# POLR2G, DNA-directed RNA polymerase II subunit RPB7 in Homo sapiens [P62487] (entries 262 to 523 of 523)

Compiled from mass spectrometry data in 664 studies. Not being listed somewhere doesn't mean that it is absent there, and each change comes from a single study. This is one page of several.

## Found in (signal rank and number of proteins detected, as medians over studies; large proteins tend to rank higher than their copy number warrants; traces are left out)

- astrocytes (Homo sapiens with Human immunodeficiency virus 1 with Severe acute respiratory syndrome coronavirus 2): no. 3200 of 5600 (1 study)
- astrocytes: no. 3200 of 5600 (1 study)
- cerebral organoids: no. 3400 of 6500 (6 studies, 1800 to 4300)
- ARPE-19 cells: no. 3400 of 6600 (2 studies, 3300 to 3600)
- U-937 cells: no. 3300 of 6100 (4 studies, 2900 to 4800)
- HFFF-TERT fibroblasts (Homo sapiens with Vaccinia virus): no. 3500 of 6900 (2 studies, 2300 to 4800)
- liver: no. 3300 of 6000 (3 studies, 2800 to 3700)
- KM12SM cells: no. 3500 of 6700 (1 study)
- HEL cells: no. 3200 of 5500 (1 study)
- urothelial cells (Homo sapiens with BK polyomavirus): no. 3700 of 7500 (1 study)
- iPSC-derived astrocytes: no. 3500 of 6800 (3 studies, 3300 to 3900)
- endothelial colony forming cells: no. 3900 of 8300 (1 study)
- monocyte-derived mature dendritic cells (Homo sapiens with Human alphaherpesvirus 2): no. 2700 of 3900 (1 study)
- HEK293A cells: no. 2800 of 4400 (1 study)
- OCI-AML5 cells: no. 3300 of 5900 (1 study)
- A549 cells (Homo sapiens with Severe acute respiratory syndrome coronavirus 2): no. 3300 of 6000 (2 studies, 2900 to 3700)
- NB4 cells: no. 3300 of 6000 (1 study)
- CD8+ CAR-T cells: no. 3400 of 6400 (1 study)
- RS4;11 cells: no. 3300 of 5800 (1 study)
- BT-549 cells: no. 3600 of 7000 (3 studies, 1600 to 5200)
- NALM-6 cells: no. 3900 of 8100 (1 study)
- BT40 cells: no. 2900 of 4600 (1 study)
- craniopharyngioma: no. 3100 of 5300 (1 study)
- A-498 cells: no. 3700 of 7400 (1 study)
- MFM223 and MDA-MB-231 cells: no. 3600 of 6900 (1 study)
- HFFF-TERT fibroblasts: no. 3600 of 6900 (2 studies, 2300 to 4800)
- renal proximal tubular epithelial cells (Homo sapiens with BK polyomavirus): no. 3700 of 7500 (1 study)
- HFFF-TERT fibroblasts (Homo sapiens with human cytomegalovirus): no. 3300 of 5800 (1 study)
- KG-1a cells: no. 3400 of 6000 (1 study)
- pluripotent stem cell-derived neurons: no. 2800 of 4100 (1 study)
- urothelial cells: no. 3800 of 7500 (1 study)
- KURAMOCHI cells: no. 3100 of 5100 (1 study)
- SET-2 cells: no. 3400 of 5900 (1 study)
- Huh7 xenograft tumor (Homo sapiens with Mus musculus): no. 2900 of 4400 (1 study)
- A549 cells (Homo sapiens with Human adenovirus C serotype 5): no. 3300 of 5600 (1 study)
- Capan-2 cells: no. 3100 of 4900 (1 study)
- A549 cells (Homo sapiens with Influenza B virus): no. 3200 of 5300 (1 study)
- LX-2 cells: no. 3700 of 7300 (2 studies, 3500 to 4000)
- A375R cells: no. 3300 of 5600 (1 study)
- HMy2.C1R cells: no. 3900 of 7700 (1 study)
- PLB-985 cells: no. 3400 of 5900 (1 study)
- gastric cancer cell lines: no. 3800 of 7500 (1 study)
- renal proximal tubular epithelial cells: no. 3800 of 7500 (1 study)
- acute myeloid leukemia cells: no. 2900 of 4300 (1 study)
- OVCAR-8 cells: no. 3500 of 6300 (2 studies, 3300 to 3700)
- HPNE cells: no. 3100 of 4900 (1 study)
- BT-20 cells: no. 4000 of 8100 (1 study)
- MRC-5 cells (Homo sapiens with Simian adenovirus Y25 with Severe acute respiratory syndrome coronavirus 2): no. 3400 of 5900 (1 study)
- pancreatic islets: no. 3700 of 6900 (1 study)
- PC-3 cells: no. 3800 of 7200 (6 studies, 2700 to 4500)
- SK-OV-3 cells: no. 3100 of 4900 (1 study)
- MRC-5 cells: no. 3400 of 5900 (1 study)
- Huh7 cells (Homo sapiens with SARS coronavirus): no. 3600 of 6500 (1 study)
- NT2-D1 cells: no. 3100 of 4800 (1 study)
- BJ-5ta cells: no. 3600 of 6400 (1 study)
- liver sinusoidal endothelial cells: no. 3700 of 6800 (1 study)
- OCI-AML2 cells: no. 3200 of 5200 (2 studies, 2900 to 3600)
- HaCaT cells (Homo sapiens with Human alphaherpesvirus 1): no. 3400 of 5800 (1 study)
- naive pluripotent stem cells: no. 2900 of 4300 (1 study)
- KG-1 cells: no. 3500 of 6000 (1 study)
- AMO-1 cells: no. 3300 of 5300 (1 study)
- pelvis: no. 3300 of 5400 (1 study)
- iPSC-derived myoblasts: no. 3400 of 5700 (1 study)
- SKOV3-IP1 cells: no. 3600 of 6300 (1 study)
- Huh7 cells (Homo sapiens with MERS coronavirus): no. 3700 of 6900 (1 study)
- UT-7 cells: no. 3500 of 5900 (1 study)
- U1 cells (Homo sapiens with Human immunodeficiency virus 1): no. 3600 of 6400 (1 study)
- EOL-1 cells: no. 3500 of 5900 (1 study)
- exocrine pancreas: no. 3400 of 5800 (2 studies, 3000 to 3900)
- Calu-3 cells: no. 3900 of 7400 (2 studies, 3400 to 4400)
- Calu-3 cells (Homo sapiens with Severe acute respiratory syndrome coronavirus 2): no. 3900 of 7400 (3 studies, 3500 to 4300)
- brain microvascular endothelial cells: no. 3700 of 6500 (2 studies, 3600 to 3700)
- HPAC cells: no. 3600 of 6100 (1 study)
- vertebra: no. 3400 of 5700 (1 study)
- glioma stem cells: no. 4200 of 8500 (2 studies, 3900 to 4500)
- KM12C cells: no. 3800 of 6800 (1 study)
- VCaP cells: no. 3600 of 6300 (2 studies, 3600 to 3700)
- SIG-M5 cells: no. 3500 of 5800 (1 study)
- Kasumi-1 cells: no. 3100 of 4500 (3 studies, 2100 to 3500)
- RPE-1 cells: no. 3100 of 4600 (1 study)
- blood neutrophils: no. 3100 of 4700 (2 studies, 3000 to 3300)
- AsPC-1 cells: no. 3400 of 5300 (2 studies, 2700 to 4000)
- colorectal tumor: no. 4200 of 8000 (2 studies, 4000 to 4300)
- tumor pericytes: no. 3500 of 5600 (1 study)
- Mono-Mac-6 cells: no. 3600 of 6000 (1 study)
- brain organoids (Homo sapiens with Oropouche virus): no. 3400 of 5200 (1 study)
- dermal microvascular endothelial cells: no. 3800 of 6700 (2 studies, 3200 to 4400)
- HEL92.1.7 cells: no. 3600 of 5800 (1 study)
- CD4+ CAR-T cells: no. 3400 of 5100 (1 study)
- THP-1 cells (Homo sapiens with Semliki Forest virus): no. 3300 of 4900 (1 study)
- ovarian tumor: no. 4000 of 7300 (3 studies, 3800 to 4200)
- UM-UC-3 cells: no. 3400 of 5200 (1 study)
- TEX cells: no. 3900 of 6800 (1 study)
- iPSC-derived retinal pigment epithelium: no. 4100 of 7600 (1 study)
- 1BR3-hTERT cells: no. 4100 of 7400 (1 study)
- HMC3 cells: no. 4300 of 8100 (2 studies, 3800 to 4700)
- Caco-2 cells (Homo sapiens with Severe acute respiratory syndrome coronavirus 2): no. 3400 of 5100 (4 studies, 2700 to 3700)
- T2 cells: no. 3300 of 4700 (1 study)
- GAMG cells: no. 4000 of 7000 (2 studies, 3500 to 4400)
- DKFZ-BT66 cells: no. 3600 of 5700 (1 study)
- colorectal cancer organoids: no. 3800 of 6400 (1 study)
- mammary xenograft tumor (Homo sapiens with Mus musculus): no. 4300 of 8100 (1 study)
- retinal pigment epithelium: no. 4000 of 7100 (1 study)
- ME-1 cells: no. 3600 of 5800 (1 study)
- skin tumor: no. 3900 of 6500 (1 study)
- SKM-1 cells: no. 3800 of 6000 (1 study)
- lung: no. 4600 of 8800 (3 studies, 2600 to 5200)
- PL-21 cells: no. 3700 of 5700 (1 study)
- KBM-7 cells: no. 4200 of 7500 (1 study)
- iPSC-derived cardiac cells: no. 4000 of 6800 (1 study)
- HEK293T cells (Homo sapiens with Severe acute respiratory syndrome coronavirus 2): no. 3500 of 5200 (1 study)
- hepatic stellate cells: no. 3900 of 6400 (1 study)
- EGI-1 cells: no. 3700 of 5800 (1 study)
- LGG275 astrocytoma cells: no. 3600 of 5300 (1 study)
- ML-2 cells: no. 3700 of 5800 (1 study)
- organotypic epidermis: no. 4000 of 6700 (1 study)
- MM6 cells: no. 3800 of 5900 (1 study)
- placenta barrier model: no. 4100 of 7000 (1 study)
- HFF-1 cells (Homo sapiens with Human betaherpesvirus 5): no. 3500 of 5100 (1 study)
- PNT1A cells: no. 3600 of 5300 (1 study)
- SK-MEL-28 cells: no. 5200 of 11000 (1 study)
- A549-ACE2 cells (Homo sapiens with Severe acute respiratory syndrome-related coronavirus): no. 3700 of 5700 (1 study)
- enteroids: no. 3900 of 6300 (1 study)
- HFF-1 cells: no. 3600 of 5400 (3 studies, 2100 to 3900)
- mesangial cells: no. 4100 of 6800 (1 study)
- liver metastasis: no. 4200 of 7000 (1 study)
- hTERT RPE-1 cells: no. 4400 of 7800 (2 studies, 4100 to 4800)
- pericytes: no. 4100 of 6500 (1 study)
- patient-derived tumoroids: no. 4100 of 6600 (1 study)
- EBC-1 cells: no. 4200 of 7100 (1 study)
- dermal fibroblasts: no. 4100 of 6400 (3 studies, 2900 to 5400)
- adrenal gland: no. 4200 of 6900 (2 studies, 3200 to 5200)
- Panc 10.05 cells: no. 3800 of 5500 (1 study)
- OE33 cells: no. 3800 of 5500 (1 study)
- pancreatic tumor: no. 4600 of 8200 (2 studies, 4000 to 5300)
- pancreas: no. 4100 of 6200 (1 study)
- cortical organoids: no. 4000 of 6100 (1 study)
- intestinal organoid monolayers (Homo sapiens with microbial community): no. 4100 of 6300 (1 study)
- glioblastoma cells: no. 4900 of 8700 (2 studies, 3600 to 6300)
- breast: no. 4100 of 5900 (1 study)
- mesenchymal stem cells: no. 4600 of 7500 (1 study)
- RC-K8 cells: no. 4700 of 7800 (1 study)
- OV231 cells: no. 4600 of 7200 (1 study)
- choroid plexus organoids: no. 4400 of 6300 (1 study)
- proximal tubular epithelial cells: no. 4400 of 6400 (1 study)
- LM2 cells: no. 4700 of 7400 (1 study)
- cancer cell lines: no. 4700 of 7300 (1 study)
- iPSC-derived macrophages: no. 5300 of 9100 (1 study)
- kidney: no. 4500 of 6400 (1 study)
- pericytes (Homo sapiens with Human immunodeficiency virus 1 with Severe acute respiratory syndrome coronavirus 2): no. 4500 of 6500 (1 study)
- induced neurons: no. 5300 of 8700 (2 studies, 4100 to 6500)
- SW1990 cells: no. 4800 of 7000 (1 study)
- OV81.2 cells: no. 4800 of 7200 (1 study)
- head and neck squamous cell carcinoma tumor: no. 6000 of 9200 (1 study)
- NCI-H929 cells: no. 5800 of 8500 (1 study)
- kidney tubular epithelial cells: no. 6300 of 9200 (1 study)

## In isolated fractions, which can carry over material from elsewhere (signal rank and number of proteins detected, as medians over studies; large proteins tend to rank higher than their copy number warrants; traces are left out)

- HEK293 cells, chromatin: no. 500 of 4500 (1 study)
- U2OS cells, chromatin: no. 650 of 3600 (2 studies, 390 to 920)
- foreskin fibroblasts, nucleus: no. 740 of 4500 (1 study)
- SU-DHL-5 cells, chromatin: no. 780 of 3400 (1 study)
- HEK293 cells, Sarkosyl-soluble fraction: no. 930 of 3300 (1 study)
- SW480 cells, culture medium: no. 1200 of 5100 (1 study)
- HEK293F cells, nucleus: no. 1200 of 5100 (1 study)
- BEAS-2B cells, nucleus: no. 1100 of 3600 (1 study)
- RPE1 cells, chromatin: no. 1300 of 4600 (1 study)
- BLaER1 cells, chromatin: no. 1400 of 4800 (1 study)
- IMR-90 cells, soluble fraction: no. 1900 of 7100 (1 study)

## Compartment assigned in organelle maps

- nucleus: NCI-H1568 cells, NCI-H1975 cells, U2OS cells, HEK293 cells, SGBS preadipocytes
- nucleus, including speckles: HCC827 cells, NCI-H322 cells

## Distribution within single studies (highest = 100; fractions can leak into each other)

- Kupffer cells 100, liver sinusoidal endothelial cells 31, hepatic stellate cells 24, hepatocytes 20
- induced pluripotent stem cells 100, iPSC-derived endothelial cells 25, HUVEC 23
- PH5CM-LTb1 cells 100, PH5CH-LTm cells 91, PH5CH cells 87, Hep3B cells 77, down to SNU-182 cells 44
- NCI-H23 cells culture medium 100, NCI-H1437 cells culture medium 50, NCI-H1975 cells culture medium 42

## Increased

- human A1847 ovarian cancer cells; thalidomide-degrader-resistant vs parental: 2.3x (n=4)
- human A549 cells; NS1 G184R vs NS1 G184 virus (dsRNA-binding mutant, F103/M106 background): 1.6x (n=6)
- brain microvessels isolated from post-mortem human cortex; development group (neonates and infants) vs children and adults: 3.6x (n=10)
- adipocytes differentiated in culture from stromal vascular fraction cells of human subcutaneous adipose tissue; rosiglitazone vs solvent control: 1.6x (n=7)
- human HEK293T cells; MG132 vs DMSO in complete medium: 2.4x (n=4)
- human HEK293T cells; MG132 vs DMSO in cysteine-free medium: 3.2x (n=4)
- human HEK293T cells; MLN4924 vs DMSO in cysteine-free medium: 1.7x (n=4)
- human induced pluripotent stem cells 201B7 vs human dermal fibroblasts HDF1388 in culture; iPSC 201B7 vs parental dermal fibroblasts: 2.8x (n=3)
- human MCF-7 breast cancer cells; 3T3-L1A-derived extracellular vesicles (2 µg/ml, 48 h) vs untreated: 3x (n=9)
- human PaTu-8988T pancreatic cancer cells; 5 uM brequinar (24 h) vs DMSO: 1.3x (n=3)
- human induced pluripotent stem cell-derived retinal pigment epithelium monolayers; 12 h after enzymatic dissociation vs undissociated monolayer: 1.4x (n=3)
- human induced pluripotent stem cell-derived retinal pigment epithelium monolayers; 48 h after enzymatic dissociation vs undissociated monolayer: 1.4x (n=3)
- culture supernatant of human THP-1 cells; TNF plus cycloheximide (24 h) vs before treatment: 1.6x (n=4)
- chromatin fraction of human U2OS cells; H2O2 (20 min) vs untreated: 1.6x (n=4)

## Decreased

- brain organoids derived from human induced pluripotent stem cells; prototypic OROV BeAn infection vs mock: 6.7x (n=3)
- brain organoids derived from human induced pluripotent stem cells; novel reassortant OROV infection vs mock: 3.6x (n=3)
- 10-week cortical organoids differentiated from human induced pluripotent stem cells vs human induced pluripotent stem cells (UCLiOO017-A-1 line); cortical organoids (BrainPhys medium) vs undifferentiated iPSCs: 2.7x (n=3)
- human HEK293 cells; BI03058451 (1 µM, 24 h) vs DMSO: 1.3x (n=3)
- human HEK293 cells; cycloheximide (100 µg/ml, 24 h) vs DMSO: 1.4x (n=3)
- human HEK293 cells; CC-885 (1 µM, 24 h) vs DMSO: 1.4x (n=3)
- human hematopoietic stem cells cultured ex vivo; day 11 vs day 7 of culture: 3.6x (n=4)
- human hTERT RPE-1 retinal pigment epithelial cells; ionizing radiation-induced senescence vs proliferating cells: 2.2x (n=4)
- human Huh7 hepatoma cells; MERS-CoV infection (24 h) vs mock: 1.3x (n=3)
- human Huh7.5 hepatoma cells transduced with lentivirus; Zika virus infection vs mock, in empty-vector control cells: 1.9x (n=4)
- induced hepatocytes differentiated from human iPSCs in culture vs human induced pluripotent stem cells; induced hepatocytes vs iPSCs, both control: 1.9x (n=5)
- human hiPSC-derived Ngn2-induced neurons vs human hiPSCs; Ngn2-induced neurons (18 days) vs hiPSCs: 5.2x (n=2)
- human iPSC-derived NGN2-induced glutamatergic neurons; differentiation time point 10 vs time point 1: 3.7x (n=2)
- human iPSC-derived NGN2-induced glial-free excitatory neurons (igNeurons) differentiated from iPSCs; 9 days of differentiation vs undifferentiated iPSCs: 5x (n=3)
- human iPSC-derived NGN2-induced glial-free excitatory neurons (igNeurons) differentiated from iPSCs; day 40 neurons vs undifferentiated iPSCs: 8.9x (n=3)
- human iPSC-derived cells carrying doxycycline-inducible NGN2, cultured feeder-free; day 7 of neuronal induction vs undifferentiated iPSCs: 2.5x (n=3)
- human iPSC-derived cells carrying doxycycline-inducible NGN2, cultured feeder-free; day 14 of neuronal induction vs undifferentiated iPSCs: 3.2x (n=3)
- human iPSC-derived cardiomyocytes; day 60 vs day 5 of maturation, wild type: 8.4x (n=3)
- human iPSC-derived endothelial cells vs human induced pluripotent stem cells; iPSC-derived endothelial cells (day 21) vs undifferentiated iPSCs: 3.5x (n=3)
- human KOLF2.1J iPSCs differentiated into neurons in culture; day 7 of neuronal differentiation vs undifferentiated iPSCs: 2.6x (n=5)
- human KOLF2.1J iPSCs differentiated into neurons in culture; day 10 of neuronal differentiation vs undifferentiated iPSCs: 3.6x (n=5)
- human KOLF2.1J iPSCs differentiated into neurons in culture; day 14 of neuronal differentiation vs undifferentiated iPSCs: 3.5x (n=5)
- human KOLF2.1J iPSCs differentiated into neurons in culture; day 21 of neuronal differentiation vs undifferentiated iPSCs: 3.5x (n=5)
- human KOLF2.1J iPSCs differentiated into neurons in culture; day 28 of neuronal differentiation vs undifferentiated iPSCs: 4.2x (n=5)
- human Ff-I01 iPSCs differentiated into hepatocyte-like cells in 2D culture; day 21 of differentiation vs day 0 iPSCs: 1.8x (n=3)
- immortalized human KM155C25 skeletal muscle satellite cells; differentiation day 3 (72 h) vs proliferating myoblasts (day -1): 1.4x (n=3)
- immortalized human KM155C25 skeletal muscle satellite cells; differentiation day 4 (96 h) vs proliferating myoblasts (day -1): 1.5x (n=3)
- human LNCaP cells; compound T (48 h) vs DMSO: 1.8x (n=3)
- monocyte-derived myeloid cells from healthy human blood donors vs monocytes from healthy human blood donors; M2 macrophages vs monocytes: 1.8x (n=3)
- human MDA-MB-231 breast cancer cells; CD44 siRNA knockdown vs control: 1.4x (n=3)
- human MDA-MB-231 breast cancer cells; palbociclib (7 days) vs DMSO, in serum-containing medium: 1.8x (n=2)
- human MDA-MB-231 breast cancer cells; palbociclib (7 days) vs DMSO, serum-free medium for the last 24 h: 1.7x (n=3)
- human OV231 ovarian cancer cells; wheldone (1 µM, 24 h) vs DMSO: 1.5x (n=3)
- human ReNcell neural stem cells differentiated into neurons; day 3 vs day 0 of neuronal induction, 2D culture: 1.7x (n=2)
- human ReNcell neural stem cells differentiated into neurons; day 8 vs day 0 of neuronal induction, 2D culture: 1.8x (n=2)
- human ReNcell neural stem cells differentiated into neurons; day 18 vs day 0 of neuronal induction, 2D culture: 1.9x (n=2)
- human ReNcell neural stem cells differentiated into neurons; day 3 vs day 0 of neuronal induction, 3D culture: 1.5x (n=2); this study has 2 more such comparisons
- human SH-SY5Y neuroblastoma cells; differentiated vs undifferentiated, wild type: 1.5x (n=3)
- human THP-1 cells; Semliki Forest virus infection vs mock: 1.9x (n=4)
- PMA-differentiated human THP-1 macrophages; MVA infection (12 h) vs mock-infected (12 h): 1.3x (n=2)
- PMA-differentiated human THP-1 macrophages; MVA infection with cytosine arabinoside (12 h) vs mock-infected (12 h): 1.3x (n=2)
- human WI-38 fibroblast cells; aging vs control: 1.8x

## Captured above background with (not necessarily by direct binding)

- GFP-Trap pull-downs from human cells expressing GFP-RPB1; GFP-RPB1 pull-down vs blocked beads, UV-irradiated wild-type cells: 130x (n=4)
- GFP pull-downs from chromatin-enriched fractions of human cells; GFP-ELOF1 pull-down vs GFP alone, untreated: quantified only in ELOF1 (n=4)
- GFP pull-downs from chromatin-enriched fractions of human cells; GFP-ELOF1 pull-down vs GFP alone, after UV: quantified only in ELOF1 UV (n=4)
- GFP pull-downs from chromatin-enriched fractions of human cells; mutant GFP-ELOF1 pull-down vs GFP alone, after UV: quantified only in ELOF1 mutant UV (n=4)
- anti-FLAG pull-downs from human DU145 cells; SpCas9-Flag pull-down vs negative control pull-down: quantified only in SpCas9-Flag (n=3)
- streptavidin pull-downs of BioID-labelled proteins from human Flp-In T-REx 293 cells; PIH1D1 BioID vs EGFP BioID, with FBS: quantified only in PIH1D1 FBS (n=3)
- streptavidin pull-downs of BioID-labelled proteins from human Flp-In T-REx 293 cells; PIH1D1 BioID vs EGFP BioID, starvation: quantified only in PIH1D1 starved (n=3)
- streptavidin pull-downs of BioID-labelled proteins from human Flp-In T-REx 293 cells; RPAP3 BioID vs EGFP BioID, with FBS: quantified only in RPAP3 FBS (n=3)
- streptavidin pull-downs of BioID-labelled proteins from human Flp-In T-REx 293 cells; UXT BioID vs EGFP BioID, with FBS: quantified only in UXT FBS (n=3)
- streptavidin pull-downs of BioID-labelled proteins from human Flp-In T-REx 293 cells; UXT BioID vs EGFP BioID, starvation: quantified only in UXT starved (n=3)
- anti-FLAG pull-downs from human haploid cells infected with influenza A/PR8 virus; PB2-FLAG virus pull-down vs untagged virus pull-down, in wild-type cells: quantified only in WT cells, PB2-FLAG (n=9)
- GFP-Trap pull-downs from chromatin-enriched extracts of human HCT116 cells; CSA-mClover pull-down vs untagged parental cell pull-down, UV-irradiated cells: 5.9x (n=2)
- Strep-tag pull-downs from human HEK293T cell lysate with recombinant H1.2 bait vs Strep-tag pull-downs from human HEK293T cell lysate with no bait protein; H1.2 pull-down vs beads only: quantified only in H1.2 wild-type (n=3)
- anti-FLAG pull-downs from human HEK293T cells transiently transfected with 3xFLAG constructs; 3xFLAG-DIDO3 pull-down vs empty vector: quantified only in DIDO3 (n=3)
- anti-FLAG pull-downs from human HEK293T cells transiently transfected with 3xFLAG constructs; 3xFLAG-DIDO3 ΔN pull-down vs empty vector: quantified only in DIDO3 ΔN (n=3)
- anti-FLAG pull-downs from human HEK293T cells; FLAG-USP19 pull-down vs FLAG-MXRA8 pull-down: 2.3x (n=4)
- native mononucleosome chromatin immunoprecipitates from human HEK293T cells; VPS72 antibody IP vs GFP antibody IP: 7.6x (n=2)
- anti-MFN2 immunoprecipitations from human MShef11 embryonic stem cells vs anti-IgG control immunoprecipitations from human MShef11 embryonic stem cells; MFN2 pull-down vs IgG control pull-down, in wild-type cells: 2.9x (n=3)
- GFP-Trap pull-downs from human RPE1-hTERT cells expressing GFP-LEO1; GFP-LEO1 pull-down vs blocked beads, UV-irradiated cells: quantified only in LEO1 UV (n=4)
- StcE E447D mucin pull-downs from human SK-BR-3 breast cancer cell lysate vs human SK-BR-3 breast cancer cell lysate; StcE E447D pull-down vs unenriched lysate: 11x (n=3)
- anti-HA pull-downs of the chromatin fraction from human U2OS SPT6-AID cells; HA-RPB3 pull-down vs untagged control pull-down: quantified only in HA-RPB3 control (n=3)

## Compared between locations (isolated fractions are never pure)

- Homo sapiens CD4+ T cells; nucleus vs cytosol, resting cells: 6.6x higher (n=3)
- Homo sapiens cultured cells; nucleus vs cytoplasm in mock-infected cells: 17x higher (n=4)
- Homo sapiens; foreskin fibroblasts vs H9 embryonic stem cells: 1.7x lower (n=3)
- Homo sapiens; foreskin fibroblasts vs HS980 embryonic stem cells: 1.4x lower (n=3)
- Homo sapiens foreskin fibroblasts; nuclear vs cytoplasmic fraction, mock-infected: 9.7x higher (n=3)
- Homo sapiens HEK293F cells; nuclear fraction vs cytoplasmic fraction: 5.4x higher (n=4)
- Homo sapiens; HUVECs vs iPSCs: 4x lower (n=3)
- Homo sapiens iPSC-derived cortical neurons; neurites vs somata, wild-type ZNF804A: 2x lower (n=5)
- Homo sapiens; KURAMOCHI vs NIHOVCAR3 cells: 1.8x lower (n=6)
- sorted cells of the IDH1-mutant astrocytoma-derived line LGG275 after growth factor withdrawal; CD44-negative GLAST-negative oligodendrocyte-like cells vs CD44-positive GLAST-positive astrocyte-like cells: 1.8x higher (n=3)
- human neural stem cells; nucleus vs whole cell input: 1.6x higher (n=4)
- human neural stem cells; nucleus vs cytosol: 1.8x higher (n=4)